**Metabolites detected in RPMI-diluted blood plasma from household contacts of tuberculosis patients who stayed healthy (1 to 215 of 430)**

HIV-negative household contacts of people with active tuberculosis were enrolled and followed for two years. This plasma was taken at enrolment from contacts who remained free of tuberculosis, the control group for those who went on to develop disease. Where too little plasma was available, it was diluted with RPMI, a cell-culture medium. Metabolites were profiled by untargeted liquid chromatography–mass spectrometry.

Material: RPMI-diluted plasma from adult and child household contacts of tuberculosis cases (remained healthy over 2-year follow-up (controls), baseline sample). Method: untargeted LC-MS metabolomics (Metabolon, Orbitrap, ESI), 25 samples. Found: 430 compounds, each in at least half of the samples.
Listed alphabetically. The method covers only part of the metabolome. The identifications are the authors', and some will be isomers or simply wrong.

  1,5-Anhydroglucitol
  1-Methyladenosine
  1-Methylguanosine: seen in 23 of 25
  1-Methylhistidine
  1-Methylpipecolic acid
  1-Methyluric acid: seen in 17 of 25
  1-Ribosylimidazoleacetic acid (tentative): seen in 21 of 25
  13-HODE or 9-HODE
  13-Methylmyristic acid
  15-Methylpalmitic acid or 2-Methylpalmitic acid
  16-Hydroxypalmitic acid
  16alpha-Hydroxy-DHEA 3-sulfate
  17-Methylstearic acid
  2'-O-Methyluridine
  2,3-Dihydroxy-5-methylthio-4-pentenoic acid (tentative)
  2-Aminoadipic acid
  2-Aminobutyric acid
  2-Aminoheptanoic acid
  2-Aminooctanoic acid
  2-Ethylhexanoic acid
  2-Furoylglycine: seen in 20 of 25
  2-Hydroxy-3-methylvaleric acid
  2-Hydroxybutyric acid
  2-Hydroxydecanoic acid
  2-Hydroxyglutaric acid: seen in 20 of 25
  2-Hydroxyhexanoic acid: seen in 21 of 25
  2-Hydroxyisobutyric acid: seen in 23 of 25
  2-Hydroxyisocaproic acid: seen in 21 of 25
  2-Hydroxyisovaleric acid
  2-Hydroxyoctanoic acid
  2-Hydroxypalmitic acid
  2-Hydroxystearic acid
  2-Isopropylmalic acid: seen in 23 of 25
  2-Oxoarginine (tentative)
  2-Oxoglutaric acid
  2-Piperidinone
  21-Hydroxypregnenolone disulfate
  3-(4-Hydroxyphenyl)lactic acid
  3-Hydroxy-2-ethylpropionic acid: seen in 21 of 25
  3-Hydroxybutyric acid
  3-Hydroxybutyrylglycine (tentative): seen in 15 of 25
  3-Hydroxydecanoic acid
  3-Hydroxyhippuric acid: seen in 17 of 25
  3-Hydroxyisobutyric acid
  3-Hydroxyisovaleric acid: seen in 21 of 25
  3-Hydroxyoctanoic acid
  3-Hydroxypropanoic acid
  3-Methoxytyrosine
  3-Methyl-2-oxobutanoic acid
  3-Methyl-2-oxopentanoic acid
  3-Methylcatechol sulfate: seen in 23 of 25
  3-Methylhistidine
  3-Phenylpropanoic acid
  3-Ureidopropionic acid: seen in 20 of 25
  4-Acetamidobutanoic acid: seen in 21 of 25
  4-Allylphenol sulfate: seen in 22 of 25
  4-Aminobenzoic acid
  4-Ethylphenyl sulfate: seen in 23 of 25
  4-Guanidinobutanoic acid
  4-Hydroxyhippuric acid: seen in 19 of 25
  4-Hydroxyphenylpyruvic acid: seen in 19 of 25
  4-Methyl-2-oxopentanoic acid
  4-Methylcatechol sulfate
  4-Pyridoxic acid
  4-Vinylphenol sulfate
  5,6-Dihydrouridine
  5-Hydroxyhexanoic acid: seen in 20 of 25
  5-Hydroxyindoleacetic acid: seen in 21 of 25
  5-Methyluridine
  5alpha-Androstane-3alpha,17beta-diol disulfate: seen in 17 of 25
  5alpha-Androstane-3beta,17alpha-diol disulfate: seen in 22 of 25
  5alpha-Androstane-3beta,17beta-diol disulfate
  5alpha-Pregnan-3beta,20alpha-diol monosulfate
  5alpha-Pregnane-3,20beta-diol disulfate: seen in 17 of 25
  5alpha-Pregnane-3beta,20alpha-diol disulfate
  6-Bromotryptophan
  6-Oxopiperidine-2-carboxylic acid
  7-Methylguanine
  7alpha-Hydroxy-3-oxo-4-cholestenoic acid
  Acetoacetic acid
  Acisoga
  Adenosine: seen in 18 of 25
  ADMA or SDMA
  Alanine
  Allantoin: seen in 20 of 25
  Alloisoleucine: seen in 13 of 25
  alpha-Tocopherol
  Androsterone glucuronide
  Androsterone sulfate
  Arabinose
  Arabonic acid
  Arachidonic acid
  Arginine
  Argininic acid: seen in 21 of 25
  Asparagine
  Aspartic acid
  Aspartylleucine: seen in 18 of 25
  Azelaic acid
  Benzoic acid
  beta-Alanine: seen in 16 of 25
  Betaine
  Bilirubin
  Bilirubin (tentative)
  Biliverdin: seen in 13 of 25
  Biotin: seen in 22 of 25
  Caffeine
  CAR 10:0
  CAR 10:1
  CAR 12:0 (tentative)
  CAR 12:1
  CAR 14:0
  CAR 14:1 (tentative)
  CAR 16:0
  CAR 18:0
  CAR 18:1
  CAR 18:2 (tentative)
  CAR 2:0
  CAR 3:0
  CAR 4:0
  CAR 5:0
  CAR 5:1: seen in 20 of 25
  CAR 6:0
  CAR 8:0
  Carnitine
  Catechol sulfate
  Chenodeoxycholic acid
  Cholesterol
  Cholic acid
  Choline
  Cinnamoylglycine
  cis-Vaccenic acid
  Citric acid
  Citrulline
  CMPF
  Cortisol
  Cortisone
  Creatine
  Creatinine
  Cyclo(leucyl-prolyl): seen in 22 of 25
  Cysteine
  Cysteine-glutathione disulfide
  Cysteinesulfinic acid: seen in 21 of 25
  Cysteinylglycine disulfide: seen in 24 of 25
  Cystine: seen in 23 of 25
  Deoxycarnitine
  Deoxycholic acid
  DHA
  DHEA sulfate
  Dihydrothymine
  Dihydrouracil
  Dimethyl sulfone
  Dodecanedioic acid
  EPA
  Epiandrosterone sulfate
  Erythritol
  Erythronic acid (tentative)
  Ethanolamine
  Ethyl glucuronide: seen in 13 of 25
  Etiocholanolone glucuronide: seen in 21 of 25
  FA 10:0
  FA 11:1
  FA 12:0
  FA 12:1
  FA 14:1
  FA 14:2 (tentative)
  FA 17:0
  FA 17:1
  FA 18:3
  FA 19:1
  FA 20:0
  FA 20:1
  FA 20:2
  FA 20:3
  FA 22:2
  FA 22:3: seen in 24 of 25
  FA 22:4: seen in 17 of 25
  FA 22:5
  FA 6:0
  FA 7:0
  FA 8:0
  Folic acid: seen in 22 of 25
  Fructose
  Fumaric acid
  gamma-CEHC
  gamma-Glutamylalanine
  gamma-Glutamylglutamine
  gamma-Glutamylisoleucine (tentative)
  gamma-Glutamylleucine
  gamma-Glutamyllysine
  gamma-Glutamylmethionine
  gamma-Glutamylphenylalanine
  gamma-Glutamyltyrosine: seen in 13 of 25
  gamma-Glutamylvaline
  Gluconic acid
  Glucose
  Glutamic acid
  Glutamine
  Glutarylcarnitine
  Glyceric acid
  Glycerol
  Glycerol 2-phosphate: seen in 19 of 25
  Glycerol 3-phosphate
  Glycerophosphocholine
  Glycine
  Glycochenodeoxycholic acid
  Glycocholenic acid sulfate (tentative)
  Glycocholic acid
  Glycodeoxycholic acid
  Glycodeoxycholic acid sulfate
  Glycohyocholic acid: seen in 15 of 25
  Glycolic acid
  Glycolithocholic acid sulfate (tentative)
  Glycoursodeoxycholic acid
  Guanidoacetic acid: seen in 21 of 25
  Guanine: seen in 18 of 25

The detected molecules cover the usual range of circulating metabolites: amino acids, acylcarnitines, conjugated bile acids, sulfated steroids, lysophospholipids and free fatty acids. Diet- and gut-derived compounds also appear, including caffeine and its metabolite paraxanthine, theobromine, hippuric acid, p-cresol sulfate and indolepropionic acid. RPMI itself supplies glucose, amino acids and vitamins such as folic acid, pyridoxine, biotin and choline, so for these the measured levels mix plasma and diluent.